# Serpinb6b – NK13 in Mus musculus

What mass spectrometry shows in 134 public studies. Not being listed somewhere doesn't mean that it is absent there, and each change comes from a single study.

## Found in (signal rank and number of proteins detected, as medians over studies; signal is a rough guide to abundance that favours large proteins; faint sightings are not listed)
* lung fibroblasts [#240 of 7100 (1 study)]
* Hoxb8-derived macrophages [#340 of 4300 (1 study)]
* iKras PDAC cells [#380 of 5100 (1 study)]
* glomeruli [#760 of 9700 (1 study)]
* thoracic aorta [#700 of 7900 (1 study)]
* aorta [#580 of 4400 (3 studies, 500 to 1200)]
* lung [#660 of 5800 (13 studies, middle half 450 to 780)]
* type II pneumocytes [#400 of 1600 (1 study)]
* aortic arch [#430 of 1700 (1 study)]
* podocytes [#810 of 5500 (2 studies, 660 to 970)]
* left atrium [#820 of 5500 (1 study)]
* alveolar type 2 cells [#690 of 3700 (1 study)]
* heart infarct border zone [#660 of 2900 (1 study)]
* spleen [#1200 of 7000 (6 studies, 320 to 1800)]
* Hepa 1-6 cells [#970 of 4500 (1 study)]
* pancreatic cancer cells [#1300 of 7100 (1 study)]
* intestine [#1300 of 7600 (3 studies, 1100 to 4500)]
* right ventricle [#1100 of 4900 (3 studies, 1000 to 1400)]
* right atrium [#1200 of 5500 (1 study)]
* lens fiber cells [#780 of 2300 (1 study)]
* cortical astrocytes [#1400 of 6500 (1 study)]
* blood myeloid cells [#1300 of 6000 (1 study)]
* left ventricle [#1000 of 3400 (4 studies, 240 to 1300)]
* heart [#1100 of 3900 (23 studies, middle half 810 to 1300)]
* LM3 cells [#1300 of 5800 (1 study)]
* reprogrammed hepatocytes [#1300 of 3800 (1 study)]
* liver endothelial cells [#1400 of 4100 (1 study)]
* Th2 cells [#1900 of 7200 (2 studies, 810 to 3000)]
* brain endothelial cells [#1600 of 4300 (5 studies, 960 to 2300)]
* gonadal white adipocytes [#2200 of 7600 (1 study)]
* lymph node T cells [#2100 of 7000 (1 study)]
* CD8+ T cells [#2100 of 6800 (6 studies, 1300 to 2700)]
* liver sinusoidal endothelial cells [#2100 of 6500 (1 study)]
* bone marrow-derived macrophages [#2000 of 6200 (4 studies, 1200 to 3100)]
* hepatoma cells [#2500 of 8600 (1 study)]
* forebrain [#2300 of 7600 (1 study)]
* kidney glomerulus [#2500 of 8800 (1 study)]
* CD4+ T cells [#2300 of 7100 (6 studies, 1400 to 2900)]
* lung tumor-derived cells [#1200 of 1800 (1 study)]
* AML12 cells [#1800 of 3900 (2 studies, 1000 to 2500)]
* bone marrow-derived macrophages (Mus musculus with Mycobacterium avium) [#1400 of 2100 (1 study)]
* thymus [#2700 of 8000 (1 study)]
* splenic red pulp macrophages [#2600 of 6400 (1 study)]
* lung neutrophils [#2000 of 3800 (1 study)]
* RAW264.7 cells [#1700 of 2800 (1 study)]
* gonadal adipose tissue [#2600 of 6400 (1 study)]
* N9 microglia [#2600 of 6300 (1 study)]
* bEnd.3 cells [#2500 of 5600 (1 study)]
* spleen T cells [#2000 of 3300 (1 study)]
* superior mesenteric artery [#1700 of 2400 (1 study)]
* kidney [#3200 of 7400 (6 studies, 800 to 4500)]
* osteoclasts [#2200 of 3400 (1 study)]
* ML-1 cells [#3400 of 7000 (1 study)]
* brain [#3900 of 9200 (2 studies, 1300 to 6500)]
* T cells [#3100 of 5100 (2 studies, 2000 to 4200)]
* stomach [#3900 of 7700 (3 studies, 1600 to 4800)]
* liver [#3900 of 7400 (12 studies, middle half 2800 to 4700)]
* B cells [#4300 of 7500 (1 study)]
* bone marrow [#4400 of 7600 (2 studies, 4000 to 4900)]
* C2C12 cells [#4500 of 7200 (1 study)]
* large intestine [#4700 of 7300 (1 study)]
* kidney tubules [#4500 of 6600 (1 study)]
* blood progenitor cells [#5400 of 8300 (1 study)]
* pancreas [#5300 of 7900 (1 study)]

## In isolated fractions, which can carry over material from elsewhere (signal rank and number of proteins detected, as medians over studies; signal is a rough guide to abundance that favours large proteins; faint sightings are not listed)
* iKras PDAC cells, OOPS organic phase [#400 of 2800 (1 study)]
* lung, nuclear extract [#720 of 7400 (1 study)]
* mesothelial cells, cytosol [#570 of 4200 (1 study)]
* lung, soluble fraction [#380 of 1900 (1 study)]
* brain microvessels, microvascular fragments [#860 of 9100 (1 study)]
* brain endothelial cells, culture medium [#450 of 2000 (1 study)]
* lung, insoluble fraction [#490 of 2000 (1 study)]
* heart left ventricle, soluble fraction [#740 of 3800 (1 study)]
* small intestinal epithelial cells, cytosol [#1200 of 4900 (1 study)]
* gonadal white adipocytes, culture medium [#1800 of 6900 (1 study)]

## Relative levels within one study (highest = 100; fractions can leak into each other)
* podocytes 100, mesangial cells 3, glomerular endothelial cells 2
* kidney 100, liver 61, brain 41
* heart 100, lung 96, spleen 66, gonadal adipose tissue 15, down to liver 4

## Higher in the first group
* trametinib plus nintedanib (3 days) vs untreated — secreted proteins in concentrated culture supernatant of mouse 9091 pancreatic cancer cells — 5.9x (n=3)
* trametinib plus nintedanib (7 days) vs untreated — secreted proteins in concentrated culture supernatant of mouse 9091 pancreatic cancer cells — 6.6x (n=3)
* TLR9 ligand added vs none, in wild-type B cells stimulated with anti-IgM and anti-CD40 — splenic CD23+ B cells from mice, purified and stimulated in vitro — 3.3x (n=4)
* TLR9 ligand added vs none, in Rock1 knockout B cells stimulated with anti-IgM and anti-CD40 — splenic CD23+ B cells from mice, purified and stimulated in vitro — 2.6x (n=4)
* 4 weeks vs 1 week of age — brain of C57BL/6J mice — 2.8x (n=9)
* high-fat diet vs normal chow diet — interscapular brown adipose tissue of mice — 1.9x (n=4)
* CD3/CD28 activation for 24 h vs non-stimulated, empty vector — primary CD4+ T cells from mice transduced with an empty vector — 2x (n=4)
* CD3/CD28 activation for 48 h vs non-stimulated, empty vector — primary CD4+ T cells from mice transduced with an empty vector — 2.1x (n=4)
* CD3/CD28 stimulation for 48 h vs not stimulated, Foxk1 knockout — CD8+ T cells from wild-type mice — 4.9x (n=4)
* medium from Atg7 knockout adipocytes vs medium from wild type adipocytes, both on high-fat diet — medium conditioned for 24 h by gonadal white adipose tissue adipocytes from high-fat-diet-fed mice — 2x (n=4)
* AAV wild-type Rbm20 vs PBS, in wild-type mice — hearts of mice — 1.4x (n=4)
* Lrrc58 siRNA A vs scramble siRNA — primary hepatocytes isolated from mouse liver, cultured — 1.4x (n=5)
* Kdm5b knockout pool vs wild type — immortalized adult-derived mouse microglial (IMG) cells — 2.5x (n=3)
* interleukin-4 (24 h) vs untreated, in wild type cells — immortalized adult-derived mouse microglial (IMG) cells — 2.8x (n=3)
* interleukin-4 (24 h) vs untreated, in Kdm5b knockout cells — immortalized adult-derived mouse microglial (IMG) cells — 3.8x (n=3)
* Kdm5b knockout pool vs wild type, both with interleukin-4 for 24 h — immortalized adult-derived mouse microglial (IMG) cells — 2.3x (n=3)
* unilateral ureteral obstruction vs sham operation — kidney of adult mice — 140x (n=5)
* 4 weeks vs 1 week of age — kidney of C57BL/6J mice — 1.5x (n=10)
* Slc33a1 knockout with empty vector vs Slc33a1 cDNA add-back — Slc33a1 knockout KPK mouse lung cancer cells — 2.8x (n=3)
* hepatocyte Tsc1 knockout vs wild type — livers of adult female mice after 24 h fasting — 1.3x (n=4)
* hepatocyte Tsc1 knockout with RagA GTP vs wild type — livers of adult female mice after 24 h fasting — 5.8x (n=4)
* HCC recurrence vs no recurrence — distant normal liver tissue of mice with hepatocellular carcinoma — 1.6x (n=7)
* lorlatinib vs DMSO — mouse lung tumor-derived cells expressing Eml4-Alk variant 3 — 7x (n=4)
* cerulein-induced acute pancreatitis vs sham — pancreas of mice — 2x (n=6)
* LPS vs untreated, in ROSA control knockout cells — RAW264.7-Dox-Cas9 mouse macrophage cells with Cas9 induced by doxycycline — 1.5x (n=3)
* 4 weeks vs 1 week of age — spleen of C57BL/6J mice — 2.2x (n=10)
* pathogenic Th2 (TSLP + anti-GITR) vs classical Th2 polarisation, in HDAC1 knockout cells — in vitro polarised CD4+ T cells from spleen and lymph nodes of mice — 1.6x (n=4)

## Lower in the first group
* FOXK1 overexpression vs empty vector, both activated with CD3/CD28 for 24 h — primary CD4+ T cells from mice transduced with a Foxk1 vector vs primary CD4+ T cells from mice transduced with an empty vector — 1.7x (n=4)
* FOXK1 overexpression vs empty vector, both activated with CD3/CD28 for 48 h — primary CD4+ T cells from mice transduced with a Foxk1 vector vs primary CD4+ T cells from mice transduced with an empty vector — 2.3x (n=4)
* ZNG1 mutant vs wild type, both with Beng50 — cultured mouse cells with mutant ZNG1 vs cultured mouse cells with wild-type ZNG1 — quantified only in WT Beng50 (n=4)
* Kras G12D induction (doxycycline 24 h) vs uninduced — RNA-crosslinked protein interface fraction (OOPS) of mouse iKras pancreatic ductal adenocarcinoma cells — 1.9x (n=6)
* wild-type Citrobacter rodentium infection vs uninfected — intestinal epithelial cells isolated from the colon of mice — 1.9x (n=2)
* activin A vs control — in vitro differentiated Th17 cells from mouse — 1.6x (n=6)

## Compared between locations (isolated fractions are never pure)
* isolated brain endothelial cells vs full brain tissue — Mus musculus — 59x higher (n=4)
* kidney vs brain — Mus musculus — 2.4x higher (n=2)
* kidney vs liver, ZT7 — Mus musculus nuclear extract — 2.3x higher (n=3)
* liver vs brain — Mus musculus — 1.5x higher (n=2)
* lung vs liver, ZT7 — Mus musculus nuclear extract — 38x higher (n=3)
* podocytes vs endothelial cells — Mus musculus — 45x higher (n=5)